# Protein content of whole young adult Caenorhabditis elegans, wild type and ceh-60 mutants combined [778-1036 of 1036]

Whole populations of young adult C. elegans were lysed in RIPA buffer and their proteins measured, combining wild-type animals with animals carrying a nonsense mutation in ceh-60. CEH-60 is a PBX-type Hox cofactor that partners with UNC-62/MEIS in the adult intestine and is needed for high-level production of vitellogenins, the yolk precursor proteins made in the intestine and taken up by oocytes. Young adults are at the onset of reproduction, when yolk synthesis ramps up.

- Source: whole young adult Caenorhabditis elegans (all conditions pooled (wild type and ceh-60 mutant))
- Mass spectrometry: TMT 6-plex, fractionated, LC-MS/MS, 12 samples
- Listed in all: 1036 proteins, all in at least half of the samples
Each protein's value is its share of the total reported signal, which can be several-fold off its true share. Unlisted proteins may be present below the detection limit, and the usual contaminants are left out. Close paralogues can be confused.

| rank | symbol | protein | share (ppm) | detected in |
| --- | --- | --- | --- | --- |
| 778 | ost-1 | SPARC | 130 | 12/12 |
| 779 | kin-19/kin-20 | Casein kinase I isoform alpha | 130 | 6/12 |
| 780 | rrsr-1 | Ribosome biogenesis regulatory protein homolog | 130 | 12/12 |
| 781 | pdhb-1 | Pyruvate dehydrogenase E1 component subunit beta, mitochondrial | 130 | 12/12 |
| 782 | aagr-4 | Acid Alpha Glucosidase Relate | 120 | 12/12 |
| 783 | nra-2 | Nicalin | 120 | 12/12 |
| 784 | pfd-2 | Prefoldin subunit 2 | 120 | 12/12 |
| 785 | ugt-47 | Putative UDP-glucuronosyltransferase ugt-47 | 120 | 6/12 |
| 786 | mce-1 | Methylmalonyl-CoA Epimerase | 120 | 12/12 |
| 787 | gsy-1 | Glycogen [starch] synthase | 120 | 12/12 |
| 788 | CELE_R05F9.6 | phosphoglucomutase (alpha-D-glucose-1,6-bisphosphate-dependent) | 120 | 12/12 |
| 789 | acp-6 | ACid Phosphatase family | 120 | 6/12 |
| 790 | mrpl-28 | Mitochondrial Ribosomal Protein, Large | 120 | 6/12 |
| 791 | got-1.2 | Aspartate aminotransferase, cytoplasmic | 120 | 6/12 |
| 792 | C01B10.11 | DUF7596 domain-containing protein | 120 | 12/12 |
| 793 | mlc-5 | Myosin-2 essential light chain | 120 | 12/12 |
| 794 | CELE_F19C7.1 | Secreted protein | 120 | 6/12 |
| 795 | CELE_T19D12.4 | VWFA domain-containing protein | 120 | 12/12 |
| 796 | B0250.5 | Probable 3-hydroxyisobutyrate dehydrogenase, mitochondrial | 120 | 6/12 |
| 797 | nra-4 | Nicotinic receptor-associated protein 4 | 120 | 12/12 |
| 798 | pbs-3 | Proteasome subunit beta type-3 | 120 | 7/12 |
| 799 | CELE_Y51H1A.3 | NADH dehydrogenase [ubiquinone] 1 beta subcomplex subunit 8, mitochondrial | 120 | 12/12 |
| 800 | npp-21 | Nuclear Pore complex Protein | 120 | 12/12 |
| 801 | idh-2 | Isocitrate dehydrogenase | 120 | 12/12 |
| 802 | rpn-5 | Proteasome Regulatory Particle, Non-ATPase-like | 120 | 12/12 |
| 803 | ogdh-2 | Probable 2-oxoadipate dehydrogenase complex component E1 homolog | 120 | 12/12 |
| 804 | Y54E10A.10 | Ribosome production factor 2 homolog | 120 | 12/12 |
| 805 | rpn-11 | 26S proteasome non-ATPase regulatory subunit 14 | 120 | 12/12 |
| 806 | CELE_Y71H2AM.4 | NADH dehydrogenase [ubiquinone] 1 subunit C2 | 120 | 6/12 |
| 807 | srpa-68 | Signal recognition particle subunit SRP68 | 120 | 6/12 |
| 808 | bckd-1A | 2-oxoisovalerate dehydrogenase subunit alpha, mitochondrial | 120 | 6/12 |
| 809 | puf-12 | Pumilio domain-containing protein 12 | 120 | 6/12 |
| 810 | F37H8.5 | GILT-like protein F37H8.5 | 120 | 6/12 |
| 811 | acly-2 | ATP-citrate synthase | 110 | 12/12 |
| 812 | hxk-2 | Phosphotransferase | 110 | 12/12 |
| 813 | emb-8 | NADPH--cytochrome P450 reductase | 110 | 12/12 |
| 814 | spcs-2 | Signal peptidase complex subunit 2 | 110 | 6/12 |
| 815 | sucl-2 | Succinate--CoA ligase | 110 | 12/12 |
| 816 | rnp-4 | RNA-binding protein rnp-4 | 110 | 12/12 |
| 817 | emg-1 | Ribosomal RNA small subunit methyltransferase nep-1 | 110 | 6/12 |
| 818 | tag-273 | LIM zinc-binding domain-containing protein | 110 | 12/12 |
| 819 | CELE_F28B4.3 | C-type LECtin | 110 | 12/12 |
| 820 | rpn-7 | 26S proteasome non-ATPase regulatory subunit 6 | 110 | 12/12 |
| 821 | twf-2 | TWinFilin actin binding protein homolog | 110 | 12/12 |
| 822 | spp-3 | SaPosin-like Protein family | 110 | 6/12 |
| 823 | dhs-3 | Protein dhs-3 | 110 | 6/12 |
| 824 | CELE_K09G1.1 | MARVEL domain-containing protein | 110 | 12/12 |
| 825 | eif-3.H | Eukaryotic translation initiation factor 3 subunit H | 110 | 12/12 |
| 826 | rpt-1 | 26S proteasome regulatory subunit 7 | 110 | 12/12 |
| 827 | pfn-2 | Profilin-2 | 110 | 12/12 |
| 828 | CELE_F54D5.12 | D-2-hydroxyglutarate dehydrogenase, mitochondrial | 110 | 12/12 |
| 829 | CELE_F21D5.1 | Phosphoacetylglucosamine mutase | 110 | 12/12 |
| 830 | ran-4 | Probable nuclear transport factor 2 | 110 | 6/12 |
| 831 | spr-2 | Suppressor of presenilin-2 | 110 | 6/12 |
| 832 | gst-6 | Probable glutathione S-transferase 6 | 100 | 6/12 |
| 833 | unc-116 | Kinesin heavy chain | 100 | 12/12 |
| 834 | ule-4 | UPF0375 protein ule-4 | 100 | 12/12 |
| 835 | gfm-1 | Elongation factor G, mitochondrial | 100 | 6/12 |
| 836 | mrps-5 | Small ribosomal subunit protein uS5m | 100 | 12/12 |
| 837 | xpo-1 | EXPOrtin (Nuclear export receptor) | 100 | 12/12 |
| 838 | CELE_K04C2.2 | DNA polymerase V | 100 | 12/12 |
| 839 | tag-151 | Pre-rRNA-processing protein TSR1 homolog | 99 | 6/12 |
| 840 | klc-2 | Kinesin light chain | 99 | 6/12 |
| 841 | cyp-35c1 | CYtochrome P450 family | 98 | 12/12 |
| 842 | eif-3.K | Eukaryotic translation initiation factor 3 subunit K | 97 | 12/12 |
| 843 | sec-61.G | Protein transport protein Sec61 subunit gamma | 97 | 12/12 |
| 844 | prx-19 | Putative peroxisomal biogenesis factor 19 | 96 | 12/12 |
| 845 | prx-14 | PeRoXisome assembly factor | 96 | 6/12 |
| 846 | asna-1 | ATPase asna-1 | 94 | 6/12 |
| 847 | egl-30 | Guanine nucleotide-binding protein subunit alpha | 94 | 12/12 |
| 848 | inx-13 | Innexin | 94 | 6/12 |
| 849 | ahsa-1 | Activator of HSp90 (HSP90) Atpase (ATPase) activity homolog | 93 | 12/12 |
| 850 | Y39B6A.33 | Ribosome biogenesis protein NOP53 | 93 | 12/12 |
| 851 | unc-45 | UNC-45 | 92 | 12/12 |
| 852 | CELE_Y66D12A.9 | Proteasome activator complex subunit 3 | 92 | 12/12 |
| 853 | lec-3 | 32 kDa beta-galactoside-binding lectin lec-3 | 91 | 6/12 |
| 854 | CELE_Y71H2AM.11 | Peptidase M20 dimerisation domain-containing protein | 91 | 12/12 |
| 855 | gfat-2 | Glutamine-Fructose 6-phosphate AminoTransferase homolog | 90 | 12/12 |
| 856 | C26B9.5 | Serine protease K12H4.7 | 89 | 12/12 |
| 857 | copd-1 | Probable coatomer subunit delta | 89 | 6/12 |
| 858 | CELE_Y54E10BR.5 | Signal peptidase complex catalytic subunit SEC11 | 89 | 12/12 |
| 859 | pph-5 | Serine/threonine-protein phosphatase 5 | 88 | 6/12 |
| 860 | CELE_Y49E10.18 | Fungal lipase-type domain-containing protein | 88 | 12/12 |
| 861 | gsp-1 | Serine/threonine-protein phosphatase PP1-alpha | 87 | 12/12 |
| 862 | CELE_T14G8.3 | Hypoxia up-regulated protein 1 | 86 | 6/12 |
| 863 | csn-4 | COP9 signalosome complex subunit 4 | 85 | 6/12 |
| 864 | hars-1 | Histidine--tRNA ligase | 84 | 6/12 |
| 865 | let-716 | rRNA biogenesis protein RRP5 | 84 | 12/12 |
| 866 | eif-1.a | Eukaryotic Initiation Factor | 83 | 6/12 |
| 867 | gldi-11 | SURF6 homolog gldi-11 | 83 | 12/12 |
| 868 | yars-1 | Tyrosine--tRNA ligase | 82 | 12/12 |
| 869 | CELE_F53F1.3 | NADP-dependent oxidoreductase domain-containing protein | 82 | 12/12 |
| 870 | hsp-25 | Heat Shock Protein | 81 | 6/12 |
| 871 | nola-3 | Putative H/ACA ribonucleoprotein complex subunit 3 | 80 | 6/12 |
| 872 | acs-13 | Fatty Acid CoA Synthetase family | 80 | 12/12 |
| 873 | gcst-1 | Aminomethyltransferase | 80 | 6/12 |
| 874 | CELE_Y54H5A.2 | Protein HGH1 homolog | 80 | 12/12 |
| 875 | mlc-7 | Myosin Light Chain | 79 | 12/12 |
| 876 | C14F11.6 | dTDP-4-dehydrorhamnose 3,5-epimerase | 78 | 6/12 |
| 877 | nova-1 | NOVA kh (KH) homology domain homolog | 78 | 12/12 |
| 878 | CELE_T12D8.10 | BolA family protein | 78 | 12/12 |
| 879 | sams-3/sams-5/sams-4 | Probable S-adenosylmethionine synthase 3 | 78 | 6/12 |
| 880 | gst-42 | Probable maleylacetoacetate isomerase | 77 | 6/12 |
| 881 | sftb-1 | Splicing Factor ThreeB (3b) Subunit homolog | 76 | 6/12 |
| 882 | CELE_E04F6.8 | Cuticle protein | 76 | 6/12 |
| 883 | ruvb-2 | RuvB-like 2 | 74 | 12/12 |
| 884 | let-767 | Very-long-chain 3-oxooacyl-coA reductase let-767 | 73 | 6/12 |
| 885 | CELE_F11C1.5 | ATPase dynein-related AAA domain-containing protein | 73 | 12/12 |
| 886 | cpr-6 | Cathepsin B-like cysteine proteinase 6 | 73 | 6/12 |
| 887 | CELE_Y71H10B.1 | Cytosolic purine 5'-nucleotidase | 73 | 12/12 |
| 888 | CELE_T07C4.3 | ANK_REP_REGION domain-containing protein | 73 | 6/12 |
| 889 | rpn-3 | 26S proteasome non-ATPase regulatory subunit 3 | 72 | 12/12 |
| 890 | C06A8.6 | U2A'/phosphoprotein 32 family A C-terminal domain-containing protein | 72 | 6/12 |
| 891 | nmt-1 | Probable glycylpeptide N-tetradecanoyltransferase | 72 | 12/12 |
| 892 | mrpl-49 | Large ribosomal subunit protein mL49 | 72 | 12/12 |
| 893 | T22D1.3 | Inosine-5'-monophosphate dehydrogenase | 72 | 6/12 |
| 894 | CELE_F42G8.10 | NADH dehydrogenase [ubiquinone] 1 beta subcomplex subunit 11, mitochondrial | 71 | 12/12 |
| 895 | ttx-7 | Inositol monophosphatase ttx-7 | 70 | 12/12 |
| 896 | mrpl-38 | Mitochondrial Ribosomal Protein, Large | 70 | 6/12 |
| 897 | mmcm-1 | Probable methylmalonyl-CoA mutase, mitochondrial | 70 | 6/12 |
| 898 | pfd-1 | Probable prefoldin subunit 1 | 69 | 6/12 |
| 899 | gcsh-2 | Glycine cleavage system H protein | 68 | 12/12 |
| 900 | dss-1 | Probable 26S proteasome complex subunit dss-1 | 68 | 12/12 |
| 901 | CELE_K07E3.4 | formate--tetrahydrofolate ligase | 68 | 6/12 |
| 902 | CELE_F35D11.4 | CYTH domain-containing protein | 67 | 12/12 |
| 903 | CELE_F55B11.3 | DUF19 domain-containing protein | 67 | 6/12 |
| 904 | abts-1 | Anion exchange protein | 67 | 12/12 |
| 905 | pas-7 | Proteasome subunit alpha type-3 | 66 | 12/12 |
| 906 | pbs-4 | Proteasome subunit beta type-2 | 66 | 12/12 |
| 907 | alp-1 | ALP/Enigma encoding | 66 | 6/12 |
| 908 | usp-14 | Ubiquitin carboxyl-terminal hydrolase 14 | 66 | 6/12 |
| 909 | CELE_M153.1 | Pyrroline-5-carboxylate reductase | 65 | 12/12 |
| 910 | dpt-1 | Dipeptidyl peptidase 3 | 64 | 6/12 |
| 911 | vps-33.1 | Vacuolar protein sorting-associated protein 33A | 63 | 12/12 |
| 912 | ran-3 | Regulator of chromosome condensation | 63 | 6/12 |
| 913 | eftu-2 | Elongation Factor TU family | 62 | 12/12 |
| 914 | CELE_W07E11.1 | glutamate synthase (NADH) | 61 | 6/12 |
| 915 | R05D3.9/R05D3.10 | Uncharacterized protein R05D3.9 | 61 | 12/12 |
| 916 | eif-2beta | Eukaryotic translation initiation factor 2 subunit 2 | 61 | 12/12 |
| 917 | CELE_Y46E12BL.2 | Ribosomal RNA-processing protein 12-like conserved domain-containing protein | 60 | 6/12 |
| 918 | CELE_R05H5.3 | protein-disulfide reductase | 59 | 12/12 |
| 919 | C08B6.8 | Probable oligoribonuclease | 59 | 6/12 |
| 920 | gpdh-3 | Probable glycerol-3-phosphate dehydrogenase, mitochondrial | 57 | 6/12 |
| 921 | CELE_F48E8.3 | fumarate reductase (NADH) | 57 | 12/12 |
| 922 | F40A3.3 | Phosphatidylethanolamine-binding protein homolog F40A3.3 | 56 | 6/12 |
| 923 | CELE_Y71G12B.10 | hydroxymethylglutaryl-CoA lyase | 55 | 6/12 |
| 924 | erh-2 | Enhancer of rudimentary homolog 2 | 55 | 6/12 |
| 925 | CELE_Y56A3A.7 | Homeobox protein cut-like | 54 | 6/12 |
| 926 | dohh-1 | Deoxyhypusine hydroxylase | 54 | 6/12 |
| 927 | rad-23 | UV excision repair protein RAD23 | 53 | 12/12 |
| 928 | gpa-7/goa-1/gpa-16/… | Guanine nucleotide-binding protein alpha-7 subunit | 52 | 6/12 |
| 929 | asp-4 | Aspartic protease 4 | 52 | 12/12 |
| 930 | CELE_ZK858.7 | tRNA (adenine(58)-N(1))-methyltransferase non-catalytic subunit TRM6 | 51 | 6/12 |
| 931 | fard-1 | Fatty acyl-CoA reductase | 50 | 12/12 |
| 932 | nasp-2 | NASP (Human Nuclear Autoantigenic Sperm Protein) homolog | 50 | 12/12 |
| 933 | pcp-1 | Putative serine protease pcp-1 | 49 | 6/12 |
| 934 | C27H6.8 | MYG1 protein C27H6.8 | 49 | 6/12 |
| 935 | ddl-3 | Daf-16-Dependent Longevity (WT but not daf-16 lifespan increased) | 49 | 6/12 |
| 936 | fat-2 | Delta(12) fatty acid desaturase fat-2 | 49 | 6/12 |
| 937 | agef-1 | Arf-1 Guanine nucleotide Exchange Factor homolog | 48 | 6/12 |
| 938 | dnpp-1 | Aspartyl aminopeptidase | 48 | 12/12 |
| 939 | ctl-1/ctl-2 | Catalase-2 | 47 | 6/12 |
| 940 | spp-14 | SaPosin-like Protein family | 47 | 12/12 |
| 941 | ubc-18 | Ubiquitin-conjugating enzyme E2 ubc-18 | 47 | 12/12 |
| 942 | dpy-30 | Dosage compensation protein dpy-30 | 46 | 12/12 |
| 943 | asp-5 | ASpartyl Protease | 46 | 12/12 |
| 944 | dif-1 | Protein dif-1 | 45 | 12/12 |
| 945 | ivd-1 | Isovaleryl-CoA dehydrogenase | 45 | 12/12 |
| 946 | uggt-1 | UDP-Glucose Glycoprotein glucosylTransferase | 45 | 12/12 |
| 947 | mvk-1 | MeValonate Kinase | 45 | 12/12 |
| 948 | CELE_Y44E3A.6 | FHA domain-containing protein | 44 | 12/12 |
| 949 | ilys-5 | Invertebrate LYSozyme | 44 | 6/12 |
| 950 | CELE_K08D12.3 | CCHC-type domain-containing protein | 43 | 6/12 |
| 951 | glrx-3 | Glutaredoxin 3 | 43 | 6/12 |
| 952 | gyg-1 | Glycogenin-1 | 43 | 12/12 |
| 953 | rpoa-1 | DNA-directed RNA polymerase subunit | 42 | 6/12 |
| 954 | rpn-10 | 26S proteasome non-ATPase regulatory subunit 4 | 39 | 6/12 |
| 955 | let-630 | Small ribosomal subunit protein mS39 | 39 | 6/12 |
| 956 | acdh-7 | Acyl CoA DeHydrogenase | 38 | 6/12 |
| 957 | bckd-1b | Branched Chain Keto acid Dehydrogenase e1 (E1) subunit | 38 | 6/12 |
| 958 | dnc-3 | DyNactin Complex component | 37 | 6/12 |
| 959 | bcat-1 | Branched-chain-amino-acid aminotransferase, cytosolic | 37 | 12/12 |
| 960 | mec-12 | Tubulin alpha-3 chain | 36 | 12/12 |
| 961 | CELE_T03G6.3 | Ectonucleotide pyrophosphatase/phosphodiesterase family member 6 | 36 | 12/12 |
| 962 | tni-1 | Troponin I 1 | 36 | 6/12 |
| 963 | CELE_E01G4.6 | CPG4 domain-containing protein | 34 | 6/12 |
| 964 | sql-1 | Suppressor of gpa-3QL dye-filling defect | 34 | 6/12 |
| 965 | rpn-13 | Proteasomal ubiquitin receptor ADRM1 homolog | 34 | 6/12 |
| 966 | C05D11.1 | Uncharacterized protein C05D11.1 | 34 | 6/12 |
| 967 | ZK512.2 | Probable ATP-dependent RNA helicase DDX55 homolog | 34 | 6/12 |
| 968 | C49F5.7 | Acyl carrier protein | 33 | 12/12 |
| 969 | apa-2 | AP-2 complex subunit alpha | 32 | 12/12 |
| 970 | F23B12.7 | Uncharacterized protein F23B12.7 | 32 | 6/12 |
| 971 | prp-21 | Pre-RNA processing 21 | 32 | 6/12 |
| 972 | CELE_F35G12.12 | 26S proteasome non-ATPase regulatory subunit 5 | 32 | 6/12 |
| 973 | tomm-70 | Mitochondrial import receptor subunit tomm-70 | 31 | 6/12 |
| 974 | xpo-2 | EXPOrtin (Nuclear export receptor) | 31 | 6/12 |
| 975 | sec-24.1 | Yeast SEC homolog | 31 | 6/12 |
| 976 | CELE_Y60A3A.9 | GOLD domain-containing protein | 31 | 6/12 |
| 977 | CELE_F53H4.2 | DUF19 domain-containing protein | 30 | 6/12 |
| 978 | lec-12 | Galectin | 30 | 6/12 |
| 979 | CELE_ZK970.7 | SXP/RAL-2 family protein Ani s 5-like cation-binding domain-containing protein | 30 | 6/12 |
| 980 | nmy-2 | Non-muscle MYosin | 30 | 12/12 |
| 981 | atic-1 | 5-Aminoimidazole-4-carboxamide ribonucleotide formylTransferase/IMP Cyclohydrolase homolog | 30 | 12/12 |
| 982 | mrps-31 | Small ribosomal subunit protein mS31 | 30 | 6/12 |
| 983 | K12H4.3 | Ribosome biogenesis protein BRX1 homolog | 30 | 6/12 |
| 984 | cdr-2 | CaDmium Responsive | 29 | 6/12 |
| 985 | C14C10.5 | Proteasome activator complex subunit 4 | 28 | 6/12 |
| 986 | ampd-1 | AMP deaminase | 28 | 6/12 |
| 987 | CELE_Y71H2AM.13 | Carboxylesterase type B domain-containing protein | 28 | 6/12 |
| 988 | elo-2 | Long chain fatty acid elongase 2 | 27 | 6/12 |
| 989 | grd-5 | GRounDhog (Hedgehog-like family) | 27 | 6/12 |
| 990 | unc-108 | Ras-related protein Rab-2 | 26 | 6/12 |
| 991 | teg-4 | Tumorous Enhancer of Glp-1(Gf) | 26 | 6/12 |
| 992 | nath-10 | RNA cytidine acetyltransferase | 26 | 6/12 |
| 993 | lsm-1 | U6 snRNA-associated Sm-like protein LSm1 | 26 | 12/12 |
| 994 | hgo-1 | Homogentisate 1,2-dioxygenase | 25 | 6/12 |
| 995 | pbs-2 | Proteasome subunit beta type | 25 | 6/12 |
| 996 | chd-3/let-418 | Chromodomain-helicase-DNA-binding protein 3 homolog | 25 | 6/12 |
| 997 | haf-6 | HAlF transporter (PGP related) | 25 | 6/12 |
| 998 | top-2 | DNA topoisomerase 2 top-2 | 24 | 6/12 |
| 999 | apy-1 | Apyrase apy-1 | 23 | 12/12 |
| 1000 | chch-3 | MICOS complex subunit MIC19 | 23 | 6/12 |
| 1001 | haf-4 | HAlF transporter (PGP related) | 22 | 6/12 |
| 1002 | ztf-7 | Zinc finger protein ztf-7 | 22 | 6/12 |
| 1003 | CELE_Y56A3A.19 | Acyl carrier protein | 21 | 6/12 |
| 1004 | kynu-1 | Kynureninase | 21 | 6/12 |
| 1005 | rop-1 | RNA-binding protein RO60 | 20 | 6/12 |
| 1006 | mcm-2 | DNA helicase | 20 | 6/12 |
| 1007 | app-1 | Xaa-Pro aminopeptidase app-1 | 19 | 12/12 |
| 1008 | math-33 | Ubiquitin carboxyl-terminal hydrolase | 19 | 6/12 |
| 1009 | rab-7 | RAB family | 19 | 6/12 |
| 1010 | F22B5.10 | Calcium load-activated calcium channel homolog | 19 | 6/12 |
| 1011 | usp-5 | Ubiquitin carboxyl-terminal hydrolase | 18 | 12/12 |
| 1012 | rrp-1 | Ribosomal RNA processing protein 1 homolog | 18 | 6/12 |
| 1013 | emc-1 | EMC Endoplasmic Membrane protein Complex (Yeast EMC) homolog | 17 | 6/12 |
| 1014 | alh-6 | ALdehyde deHydrogenase | 17 | 12/12 |
| 1015 | upb-1 | UreidoPropionase Beta | 16 | 6/12 |
| 1016 | art-1 | Probable very-long-chain enoyl-CoA reductase art-1 | 15 | 6/12 |
| 1017 | lpd-7 | Pescadillo homolog | 14 | 6/12 |
| 1018 | ucr-11 | Ubiquinol-Cytochrome c oxidoReductase complex | 14 | 6/12 |
| 1019 | agl-1 | AGL (Amylo-1,6-GLucosidase, 4-alpha-glucanotransferase) glycogen debranching enzyme | 13 | 6/12 |
| 1020 | pfkb-1.1 | 6-phosphofructo-2-kinase domain-containing protein | 13 | 6/12 |
| 1021 | pcp-3 | Prolyl Carboxy Peptidase like | 13 | 6/12 |
| 1022 | cox-5b | Cytochrome OXidase assembly protein | 13 | 6/12 |
| 1023 | tpp-2 | Tripeptidyl-peptidase 2 | 12 | 12/12 |
| 1024 | cec-1 | Chromo domain-containing protein cec-1 | 10 | 6/12 |
| 1025 | ddi-1 | Protein DDI1 homolog 1 | 9 | 6/12 |
| 1026 | CELE_T13H5.4 | Matrin-type domain-containing protein | 8.9 | 6/12 |
| 1027 | tdo-2 | Tryptophan 2,3-dioxygenase | 7.6 | 6/12 |
| 1028 | C07A12.7 | TOM1-like protein 2 | 7.3 | 6/12 |
| 1029 | ubc-9 | SUMO-conjugating enzyme UBC9 | 7.3 | 6/12 |
| 1030 | dyn-1 | Dynamin | 7.3 | 6/12 |
| 1031 | lonp-1 | Lon protease homolog, mitochondrial | 7.1 | 6/12 |
| 1032 | gly-8 | Probable N-acetylgalactosaminyltransferase 8 | 6.4 | 6/12 |
| 1033 | rab-11.1 | Ras-related protein rab-11.1 | 5.9 | 12/12 |
| 1034 | unc-95 | LIM domain-containing protein unc-95 | 5.8 | 6/12 |
| 1035 | mcm-3 | DNA helicase | 5 | 6/12 |
| 1036 | T28D9.1 | Uncharacterized protein T28D9.1 | 4.4 | 6/12 |